Title: Anthranilic acid

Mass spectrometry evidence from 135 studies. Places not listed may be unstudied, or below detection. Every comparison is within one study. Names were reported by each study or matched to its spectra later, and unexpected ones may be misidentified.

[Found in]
blood plasma (Homo sapiens); 22 studies
blood serum (Mus musculus); 9 studies
blood serum (Homo sapiens); 7 studies
cecal contents (Mus musculus); 6 studies
blood plasma (Mus musculus); 6 studies
liver (Mus musculus); 4 studies
feces (Mus musculus); 4 studies
cerebrospinal fluid (Homo sapiens); 3 studies
red blood cells (Homo sapiens); 3 studies
urine (Homo sapiens); 3 studies
kidney (Mus musculus); 3 studies
whole animal (Caenorhabditis elegans); 2 studies
blood serum (Canis lupus familiaris); 2 studies
breast cancer cell lines (Homo sapiens); 2 studies
liver cancer cell lines (Homo sapiens); 2 studies
prostate cancer cell lines (Homo sapiens); 2 studies
feces (Homo sapiens); 2 studies
spleen (Mus musculus); 2 studies
blood plasma (Rattus norvegicus); 2 studies
cultured cells (Streptomyces sp.); 2 studies
whole animal (Aphaenogaster picea); 1 study
seedling (Arabidopsis thaliana); 1 study
cultured cells (Aspergillus section Flavi); 1 study
cultured cells (Bacillus subtilis); 1 study
cultured cells (Bacteria); 1 study
uterine fluid (Bos taurus); 1 study
cultured cells (Burkholderia thailandensis); 1 study
plant tissue (Cucurbita moschata); 1 study
root (Cynodon transvaalensis with Belonolaimus longicaudatus); 1 study
larva (Danio rerio); 1 study
whole body (Drosophila melanogaster); 1 study
whole body (Drosophila pseudoobscura); 1 study
whole body (Drosophila sechellia); 1 study
whole body (Drosophila simulans); 1 study
blood plasma (Equus caballus); 1 study
fruit (Eriobotrya japonica); 1 study
autonomic ganglia cancer cell lines (Homo sapiens); 1 study
biliary tract cancer cell lines (Homo sapiens); 1 study
bone cancer cell lines (Homo sapiens); 1 study
central nervous system cancer cell lines (Homo sapiens); 1 study
endometrium cancer cell lines (Homo sapiens); 1 study
haematopoietic and lymphoid cancer cell lines (Homo sapiens); 1 study
kidney cancer cell lines (Homo sapiens); 1 study
large intestine cancer cell lines (Homo sapiens); 1 study
lung cancer cell lines (Homo sapiens); 1 study
esophagus cancer cell lines (Homo sapiens); 1 study
ovary cancer cell lines (Homo sapiens); 1 study
pancreas cancer cell lines (Homo sapiens); 1 study
pleura cancer cell lines (Homo sapiens); 1 study
salivary gland cancer cell lines (Homo sapiens); 1 study
skin cancer cell lines (Homo sapiens); 1 study
soft tissue cancer cell lines (Homo sapiens); 1 study
stomach cancer cell lines (Homo sapiens); 1 study
thyroid cancer cells (Homo sapiens); 1 study
upper aerodigestive tract cancer cell lines (Homo sapiens); 1 study
urinary tract cancer cells (Homo sapiens); 1 study
prostate (Homo sapiens); 1 study
HT-29 cells (Homo sapiens); 1 study
breast milk (Homo sapiens); 1 study
bile duct cancer cell lines (Homo sapiens); 1 study
chondrosarcoma cell lines (Homo sapiens); 1 study
endometrial cancer cell lines (Homo sapiens); 1 study
esophageal cancer cell lines (Homo sapiens); 1 study
glioma cells (Homo sapiens); 1 study
NSCLC cell lines (Homo sapiens); 1 study
Burkitt lymphoma cell lines (Homo sapiens); 1 study
medulloblastoma cell lines (Homo sapiens); 1 study
melanoma cell lines (Homo sapiens); 1 study
mesothelioma cell lines (Homo sapiens); 1 study
ovarian cancer cell lines (Homo sapiens); 1 study
pancreatic cancer cell lines (Homo sapiens); 1 study
blood serum (Homo sapiens with Plasmodium falciparum); 1 study
liver (Homo sapiens); 1 study
fibroblasts (Homo sapiens); 1 study
MCF7 cells (Homo sapiens); 1 study
blood platelets (Homo sapiens); 1 study
left ventricle (Homo sapiens); 1 study
CD8 CAR-T cells (Homo sapiens); 1 study
BT-549 cells (Homo sapiens); 1 study
HT-1080 cells (Homo sapiens); 1 study
MIA PaCa-2 cells (Homo sapiens); 1 study
blood (Homo sapiens); 1 study
platelets (Homo sapiens); 1 study
A375 cells (Homo sapiens); 1 study
A375-VR cells (Homo sapiens); 1 study
MDA-MB-231 cells (Homo sapiens); 1 study
PC-3 cells (Homo sapiens); 1 study
MDS-L cells (Homo sapiens); 1 study
plant tissue (Kadsura longipedunculata); 1 study
bone marrow (Mus musculus); 1 study
hypothalamus (Mus musculus); 1 study
nucleus accumbens (Mus musculus); 1 study
CD8+ T cells (Mus musculus); 1 study
kidney cortex (Mus musculus); 1 study
macrophages (Mus musculus); 1 study
macrophages (Mus musculus with Homo sapiens); 1 study
peritoneal macrophages (Mus musculus); 1 study
peritoneal macrophages (Mus musculus with Homo sapiens); 1 study
red blood cells (Mus musculus); 1 study
heart (Mus musculus); 1 study
brain (Mus musculus); 1 study
lung (Mus musculus); 1 study
skeletal muscle (tibialis anterior) (Mus musculus); 1 study
skeletal muscle (upper arm) (Mus musculus); 1 study
cecum (Mus musculus with Escherichia coli); 1 study
cecum (Mus musculus); 1 study
hematopoietic stem and progenitor cells (Mus musculus); 1 study
urine (Mus musculus); 1 study
blood CD8+ T cells (Mus musculus); 1 study
spleen and lymph node CD8+ T cells (Mus musculus); 1 study
fetal heart (Mus musculus); 1 study
fetal liver (Mus musculus); 1 study
colon mucosa (Mus musculus); 1 study
CAR-T cells (Mus musculus); 1 study
cortex (Mus musculus); 1 study
hippocampus (Mus musculus); 1 study
stomach contents (Mus musculus); 1 study
colon contents (Mus musculus); 1 study
bone marrow-derived macrophages (Mus musculus); 1 study
bone marrow-derived macrophages (Mus musculus with Escherichia coli); 1 study
gastrocnemius muscle (Mus musculus); 1 study
lung tumor-derived cell lines (Mus musculus); 1 study
portal vein plasma (Mus musculus); 1 study
T cells (Mus musculus); 1 study
rumen fluid (Ovis aries); 1 study
infected red blood cells (Plasmodium falciparum with Homo sapiens); 1 study
cultured cells (Pseudomonas aeruginosa); 1 study
urine (Rattus norvegicus); 1 study
cerebral cortex (Rattus norvegicus); 1 study
plant tissue (Robinia pseudoacacia); 1 study
plant tissue (Scutellaria barbata); 1 study
flag leaf (Triticum aestivum); 1 study
tadpole (Xenopus tropicalis); 1 study
leaf (Zea mays); 1 study
leaf (Zea mays with Cochliobolus heterostrophus); 1 study
stromatolite mat (microbial community); 1 study
dental plaque (microbial community with Homo sapiens); 1 study
feces (microbial community with Homo sapiens); 1 study
feces (microbial community with Mus musculus); 1 study

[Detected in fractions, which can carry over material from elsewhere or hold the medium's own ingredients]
cultured cells, ethyl acetate extract of culture broth (Escherichia coli); 1 study
cultured cells, culture medium (Escherichia coli); 1 study
breast milk, fat fraction (Homo sapiens); 1 study
breast milk, skim fraction (Homo sapiens); 1 study
HT-29 cells, culture medium (Homo sapiens); 1 study
Caco-2 cells, culture medium (Homo sapiens); 1 study
cardiac fibroblasts, culture medium (Homo sapiens); 1 study
BT-549 cells, culture medium (Homo sapiens); 1 study
MDA-MB-231 cells, culture medium (Homo sapiens); 1 study
culture medium (Homo sapiens); 1 study
SUM159PT cells, culture medium (Homo sapiens); 1 study
CAR-T cells, culture medium (Homo sapiens); 1 study
culture medium (Mus musculus); 1 study
cultured cells, culture medium (Veillonella parvula); 1 study
reactor water, culture medium (microbial community); 1 study

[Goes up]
high-fat diet with placebo vs chow diet, in plasma of 129S6/SvEvTac mice from Taconic Farms: 2x (n=4)
melioidosis vs Escherichia coli infection, in blood plasma of adult patients hospitalized with suspected infection and control participants: 1.8x (n=22)
Plasmodium falciparum malaria vs before infection, in serum of children: 1.5x (n=99)
amoxicillin vs vehicle, in luminal contents of the distal small intestine of C57BL/6 mice: 4.7x (n=6)
Altered Schaedler flora colonization vs germ-free, in feces of adult male C57BL/6 mice: 5x (n=6)
specific pathogen free microbiota vs germ-free, in feces of adult male C57BL/6 mice: 30x (n=6)
5 days low serum vs standard culture, patient fibroblasts, in cultured human fibroblasts from patients: 1.8x (n=7)
5 days low serum vs standard culture, control fibroblasts, in cultured human fibroblasts from patients: 1.9x (n=7)
Cochliobolus heterostrophus inoculation vs mock, both at 28°C, in leaves of 14-day-old maize plants: 3.4x (n=6)
Cochliobolus heterostrophus inoculation vs mock, both after heat stress and return to 28°C, in leaves of 14-day-old maize plants: 4.4x (n=4)
acc1-5 mutant vs wild type, in 12-day-old Arabidopsis thaliana Col-0 seedlings: 2x (n=7)
Berkeley sickle cell disease model vs wild type, in spleen of aged C57BL/6 mice: 1.6x (n=8)
HbbTh3/+ beta-thalassemia model vs wild type, in spleen of aged C57BL/6 mice: 2x (n=9)

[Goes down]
8 Gy irradiation vs not irradiated, iron-loaded, in blood plasma of mice: 1.9x (n=5)
diabetic vs healthy, in serum of pet dogs: 2.6x (n=12)
diabetic vs healthy, both fasted, in serum of adult dogs: 1.9x (n=15)
diabetic vs healthy, both fasted, in serum of pet dogs: 1.6x (n=9)
STZ plus high-fat diet (STAM) vs control at 7 weeks of age, in serum of male C57BL/6 STAM-model mice at 7 weeks of age: 1.7x (n=5)
11 Gy irradiation vs no irradiation, both after saline infusion, in brain of mice: 2.2x (n=4)
high-fat diet (placebo water) vs chow diet, in cecal contents of 129S6/SvEvTac mice: 5.6x (n=4)
vancomycin vs placebo, both on high-fat diet, in cecal contents of 129S1/SvImJ mice: 3.8x (n=4)
vancomycin vs placebo, both on high-fat diet, in cecal contents of C57BL/6J mice: 6.3x (n=4)
amoxicillin vs vehicle, in luminal contents of the colon of C57BL/6 mice: 1.8x (n=5)
0.15 mM MnCl2 for 60 min vs untreated, yqgC sodA deletion, in Bacillus subtilis CU1065 cells grown in LB: 1.8x (n=3)
age 2 months vs birth, in feces of infants and young children: 2.8x (n=40)
age 24 months vs birth, in feces of infants and young children: 4.5x (n=40)
high temperature vs control temperature, 10 days, in flag leaves of stay-green bread wheat genotype: 1.6x (n=6)
10 Gy irradiation vs no irradiation, both iron-infused, in heart of adult mice: 1.6x (n=5)
11 Gy irradiation vs no irradiation, both iron-infused, in heart of adult mice: 2.3x (n=5)
CID661578 (10 µM, 24 h) vs DMSO, in whole 5 dpf zebrafish larvae (pools of 10): 3.2x (n=6)
11 Gy irradiation vs no irradiation, both after saline infusion, in liver of adult mice: 1.6x (n=4)
8 Gy irradiation vs not irradiated, after iron dextran infusion, in red blood cells of mice: 1.8x (n=5)
8 Gy irradiation vs not irradiated, both saline-infused, in spleen of mice: 1.9x (n=4)
7 Gy irradiation vs not irradiated, both iron-infused, in spleen of mice: 1.6x (n=5)
9 Gy irradiation vs not irradiated, both iron-infused, in spleen of mice: 2x (n=5)
10 Gy irradiation vs not irradiated, both iron-infused, in spleen of mice: 2x (n=5)
11 Gy irradiation vs not irradiated, both iron-infused, in spleen of mice: 2.8x (n=5)